AP4B1 – AP-4 complex subunit beta-1 in Homo sapiens

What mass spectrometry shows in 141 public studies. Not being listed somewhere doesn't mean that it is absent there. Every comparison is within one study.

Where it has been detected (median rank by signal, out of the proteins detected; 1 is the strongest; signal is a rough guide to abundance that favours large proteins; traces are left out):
THP-1 macrophages (Homo sapiens with Vaccinia virus): no. 1600 of 7200 (1 study)
urothelial cells (Homo sapiens with BK polyomavirus): no. 3100 of 7500 (1 study)
urothelial cells: no. 3100 of 7500 (1 study)
bone marrow mesenchymal stem cells: no. 3000 of 7100 (1 study)
OCI-Ly1 cells: no. 3300 of 7900 (1 study)
organotypic epidermis: no. 3100 of 6700 (1 study)
sperm: no. 3100 of 6800 (2 studies, 2800 to 3500)
renal proximal tubular epithelial cells (Homo sapiens with BK polyomavirus): no. 3400 of 7500 (1 study)
osteoblasts: no. 3300 of 7100 (1 study)
lymphoma cell lines: no. 3800 of 9100 (1 study)
renal proximal tubular epithelial cells: no. 3500 of 7500 (1 study)
embryonic stem cells: no. 3900 of 8900 (1 study)
head and neck squamous cell carcinoma tumor: no. 3900 of 9200 (1 study)
EGI-1 cells: no. 3200 of 5800 (1 study)
osteosarcoma cells: no. 3600 of 7100 (1 study)
cultured breast cell line: no. 3700 of 6900 (1 study)
cervical squamous cell carcinoma cells: no. 3500 of 6300 (1 study)
NCI-H292 cells: no. 3400 of 6000 (1 study)
giant cell tumor of bone cells: no. 3800 of 7000 (1 study)
iPSC-derived cardiomyocytes: no. 3600 of 6400 (4 studies, 1900 to 7400)
iPSC-derived cardiac cells: no. 3700 of 6800 (1 study)
MRC-5 cells: no. 3500 of 5900 (1 study)
MRC-5 cells (Homo sapiens with Simian adenovirus Y25 with Severe acute respiratory syndrome coronavirus 2): no. 3500 of 5900 (1 study)
MCF7 and T47D cells: no. 4000 of 7400 (1 study)
MCF-7 cells: no. 4100 of 7800 (11 studies, middle half 3200 to 4600)
THP-1 cells: no. 3700 of 6200 (2 studies, 3600 to 3800)
MCF10A cells: no. 4300 of 8400 (2 studies, 2800 to 5900)
kidney tubular epithelial cells: no. 4600 of 9200 (1 study)
MelJuSo cells: no. 3900 of 6700 (1 study)
fibroblasts: no. 4000 of 6800 (1 study)
SaOS-2 cells: no. 4100 of 7000 (1 study)
fibroblasts (Homo sapiens with Human betaherpesvirus 5): no. 4100 of 6900 (1 study)
2-cell embryo: no. 3900 of 6100 (1 study)
TEX cells: no. 4200 of 6800 (1 study)
umbilical vein endothelial cells: no. 4100 of 6500 (1 study)
A549 cells (Homo sapiens with Simian adenovirus Y25 with Severe acute respiratory syndrome coronavirus 2): no. 4100 of 6400 (1 study)
Ramos cells: no. 4100 of 6600 (1 study)
iPSC-derived macrophages: no. 3700 of 5300 (1 study)
MDA-MB-468 cells: no. 5300 of 11000 (1 study)
BT-20 cells: no. 4600 of 8100 (1 study)
U937 cells: no. 4400 of 7300 (1 study)
K029A cells: no. 4200 of 6600 (1 study)
NCI-H929 cells: no. 4800 of 8500 (1 study)
A549 cells: no. 4700 of 8100 (8 studies, middle half 4300 to 5300)
MDA-MB-231 cells: no. 5100 of 9300 (4 studies, 4100 to 6300)
SH-SY5Y cells: no. 5200 of 9400 (3 studies, 4800 to 5500)
NALM-6 cells: no. 4900 of 8100 (1 study)
MM.1S cells: no. 4700 of 7600 (2 studies, 4600 to 4900)
JJN-3 cells: no. 5000 of 8400 (1 study)
LS1034 cells: no. 4900 of 7900 (1 study)
HEK293T cells: no. 5100 of 8500 (5 studies, 3900 to 6200)
hTERT RPE-1 cells: no. 4900 of 7800 (2 studies, 4800 to 4900)
A375 cells: no. 5200 of 9000 (1 study)
HEK293 cells: no. 5100 of 8700 (7 studies, 4400 to 6000)
skin organoid epidermis: no. 4700 of 7100 (1 study)
induced neurons: no. 4800 of 7600 (1 study)
Jurkat cells: no. 4900 of 7600 (4 studies, 4300 to 5500)
iPSC-derived neurons: no. 5000 of 8200 (2 studies, 4500 to 5600)
LM2 cells: no. 4800 of 7400 (1 study)
A549 cells (Homo sapiens with Influenza A virus): no. 5300 of 8800 (2 studies, 5200 to 5400)
SK-MEL-28 cells: no. 5900 of 11000 (1 study)
induced pluripotent stem cells: no. 5500 of 9600 (3 studies, 2900 to 6100)
1321N1 cells: no. 5900 of 11000 (1 study)
HaCaT cells: no. 5400 of 9000 (2 studies, 4900 to 5900)
SEM cells: no. 5200 of 8100 (1 study)
mesangial cells: no. 4800 of 6800 (1 study)
K562 cells: no. 5200 of 8200 (3 studies, 5100 to 5300)
ARPE-19 cells: no. 5300 of 8300 (1 study)
HepG2 cells: no. 5300 of 8500 (3 studies, 4300 to 5500)
Merkel cell carcinoma xenograft tumor (Homo sapiens with Mus musculus): no. 6000 of 11000 (1 study)
HFFF-TERT fibroblasts (Homo sapiens with Human betaherpesvirus 5): no. 5100 of 7800 (1 study)
RC-K8 cells: no. 5200 of 7800 (1 study)
PANC-1 cells: no. 5400 of 8500 (2 studies, 4900 to 5900)
U-87 MG cells: no. 5200 of 7900 (2 studies, 5000 to 5400)
DLD-1 cells: no. 5700 of 9300 (2 studies, 4800 to 6500)
HCT116 cells: no. 5900 of 9900 (2 studies, 5800 to 6000)
HT-1080 cells: no. 5500 of 8900 (1 study)
LS180 cells: no. 6200 of 11000 (1 study)
GAMG cells: no. 5100 of 7400 (1 study)
cancer cell lines: no. 5000 of 7300 (1 study)
Calu-3 cells (Homo sapiens with Severe acute respiratory syndrome coronavirus 2): no. 5200 of 7500 (2 studies, 5100 to 5200)
D283 Med cells: no. 5800 of 9600 (1 study)
HT-29 cells: no. 5900 of 9400 (2 studies, 5700 to 6000)
HAP1 cells: no. 5300 of 7600 (3 studies, 5100 to 5700)
iPSC-derived dopaminergic neurons: no. 5700 of 8800 (1 study)
U2OS cells: no. 5600 of 8300 (4 studies, 4600 to 6400)
Huh7 cells: no. 6300 of 10000 (2 studies, 6100 to 6600)
prostate cancer cells: no. 6100 of 9600 (1 study)
embryoid bodies: no. 6200 of 9500 (1 study)
foreskin fibroblasts: no. 6100 of 8800 (1 study)
SNU-C5 cells (Homo sapiens with Escherichia coli): no. 6300 of 9100 (1 study)

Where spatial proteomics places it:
cytosol, including cytoskeleton (UniProt gives Golgi): HCC827 cells, NCI-H322 cells, U251 cells
cytosol (UniProt gives Golgi): NCI-H1975 cells, NCI-H2009 cells, NCI-H727 cells

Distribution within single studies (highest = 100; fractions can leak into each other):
MCF7 cells 100, BT-20 cells 75, SUM149PT cells 70, MDA-MB-157 cells 68, down to CAL-51 cells 54
fractions of neural stem cells: nucleus 100, cytosol 24, whole 16

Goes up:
osteogenic induction for 14 days vs growth medium (day 0), mock control cells, in human ASC/TERT1 adipose-derived mesenchymal stem cells carrying an empty vector: 1.5× (n=3)
hESC-macrophage engraftment vs no macrophages, day 3, in engineered cardiac microtissues from human embryonic stem cell-derived cardiomyocytes and fibroblasts: 1.7× (n=7)
day 4 vs day 0 of neuronal differentiation, in H9 human embryonic stem cells differentiating into induced neurons by NGN2 induction: 1.4× (n=2)
day 6 vs day 0 of neuronal differentiation, in H9 human embryonic stem cells differentiating into induced neurons by NGN2 induction: 1.4× (n=2)
day 8 vs day 0 of neuronal differentiation, in H9 human embryonic stem cells differentiating into induced neurons by NGN2 induction: 1.4× (n=2)
day 10 vs day 0 of neuronal differentiation, in H9 human embryonic stem cells differentiating into induced neurons by NGN2 induction: 1.5× (n=2)
day 12 vs day 0 of neuronal differentiation, in H9 human embryonic stem cells differentiating into induced neurons by NGN2 induction: 1.5× (n=2)
day 7 of neuronal induction vs undifferentiated iPSCs, in human iPSC-derived cells carrying doxycycline-inducible NGN2, cultured feeder-free: 1.7× (n=3)
iPSC 201B7 vs parental dermal fibroblasts, in human induced pluripotent stem cells 201B7 vs human dermal fibroblasts HDF1388 in culture: 2.9× (n=3)
day 60 vs day 5 of maturation, cTnC D65A mutant, in human iPSC-derived cardiomyocytes: 3.1× (n=3)
day 17 of differentiation vs day 0, in human induced pluripotent stem cells differentiated into keratinocytes in culture: 1.6× (n=5)
day 3 of neuronal differentiation vs undifferentiated iPSCs, in human KOLF2.1J iPSCs differentiated into neurons in culture: 1.8× (n=5)
day 7 of neuronal differentiation vs undifferentiated iPSCs, in human KOLF2.1J iPSCs differentiated into neurons in culture: 1.6× (n=5)
day 10 of neuronal differentiation vs undifferentiated iPSCs, in human KOLF2.1J iPSCs differentiated into neurons in culture: 1.7× (n=5)
day 14 of neuronal differentiation vs undifferentiated iPSCs, in human KOLF2.1J iPSCs differentiated into neurons in culture: 1.5× (n=5)
differentiation day 4 (96 h) vs proliferating myoblasts (day -1), in immortalized human KM155C25 skeletal muscle satellite cells: 1.4× (n=3)
day 15 of differentiation vs day 0, wild type, in human LUHMES cells differentiated towards neurons in culture: 1.9× (n=3)
long-term estrogen-deprived (LTED) vs parental, both serum-starved and unstimulated, in human MCF7 breast cancer cells: 4.5× (n=3)
long-term estrogen-deprived (LTED) cells in their own estrogen-free medium vs parental cells in normal medium, in human MCF7 breast cancer cells: 4.9× (n=3)
long-term estrogen deprivation vs parental regular medium, in human MCF7 breast cancer cells: 4.7× (n=3)
differentiated vs undifferentiated, wild type, in human SH-SY5Y neuroblastoma cells: 2× (n=3)
Semliki Forest virus infection vs mock, in human THP-1 cells: 1.6× (n=4)
DON plus prostratin vs untreated, in human U937 promonocytic cells: 1.3× (n=3)

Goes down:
vemurafenib (24 h) vs untreated, in human A375 melanoma cells: quantified only in untreated (n=3)
doxycycline-induced EWSR1-FLI1 knockdown vs untreated, in human A673 Ewing sarcoma cells with doxycycline-inducible EWSR1-FLI1 shRNA: 1.8× (n=3)
EBV infection (7 days) vs uninfected, in primary B cells isolated from human peripheral blood and cultured: 1.4× (n=3)
CB039 (24 h) vs DMSO, in human HCT-116 colon cancer cells: 1.9× (n=4)
day 7 of differentiation vs day 0 iPSCs, in human Ff-I01 iPSCs differentiated into hepatocyte-like cells in 2D culture: 1.6× (n=3)
day 9 of differentiation vs day 0 iPSCs, in human Ff-I01 iPSCs differentiated into hepatocyte-like cells in 2D culture: 1.7× (n=3)
day 11 of differentiation vs day 0 iPSCs, in human Ff-I01 iPSCs differentiated into hepatocyte-like cells in 2D culture: 1.8× (n=3)
day 13 of differentiation vs day 0 iPSCs, in human Ff-I01 iPSCs differentiated into hepatocyte-like cells in 2D culture: 1.9× (n=3)
LNCaP prostate cancer cells vs benign RWPE-1 cells, both in MEM, in human LNCaP prostate cancer cells vs human RWPE-1 benign prostate epithelial cells: 2× (n=3)
PC3 prostate cancer cells vs benign RWPE-1 cells, both in MEM, in human PC3 prostate cancer cells vs human RWPE-1 benign prostate epithelial cells: 1.7× (n=3)
AP4B1 knockout vs wild type, both with DMSO vehicle, in retinoic acid-differentiated human SH-SY5Y neuroblastoma cells: quantified only in WT DMSO (n=6)
retinoic acid in 10% FBS for 6 days vs undifferentiated, in human SH-SY5Y neuroblastoma cells: 5.1× (n=3)
retinoic acid then retinoic acid plus TPA in 10% FBS for 6 days vs undifferentiated, in human SH-SY5Y neuroblastoma cells: 4.3× (n=3)

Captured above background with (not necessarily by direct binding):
PLK1-3HA pull-down vs control pull-down, in anti-HA pull-downs from human cultured cells arrested in mitosis with nocodazole and treated with BI-2536: quantified only in PLK1-3HA (n=6)
APEX2-ULK1 vs APEX2 alone, both with non-targeting siRNA, in APEX2 proximity-labelling streptavidin pull-downs from human HEK293 Flp-In T-REx cells: 3.3× (n=3)
galectin-9 IP vs isotype IgG IP, in anti-galectin-9 immunoprecipitates from human monocyte-derived dendritic cells vs anti-IgG isotype control immunoprecipitates from human monocyte-derived dendritic cells: quantified only in Gal9 IP (n=3)
IFNAR1-TurboID vs Lyn11-GFP-TurboID, both with IFN-α2 for 20 min, in streptavidin pull-downs of biotinylated proteins from human MRC-5/hTERT lung fibroblasts expressing TurboID fusions: quantified only in IFNAR1 20 min (n=3)
IFNAR1-TurboID vs Lyn11-GFP-TurboID, both with IFN-α2 for 60 min, in streptavidin pull-downs of biotinylated proteins from human MRC-5/hTERT lung fibroblasts expressing TurboID fusions: quantified only in IFNAR1 60 min (n=3)

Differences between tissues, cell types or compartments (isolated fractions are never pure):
nucleus vs cytosol, resting cells, in Homo sapiens CD4+ T cells: 3.2× lower (n=3)
membrane/organelle fraction vs cytosol, resting cells, in Homo sapiens CD4+ T cells: 2.3× lower (n=3)
nucleus vs whole cell input, in human neural stem cells: 6.2× higher (n=4)
nucleus vs cytosol, in human neural stem cells: 4.1× higher (n=4)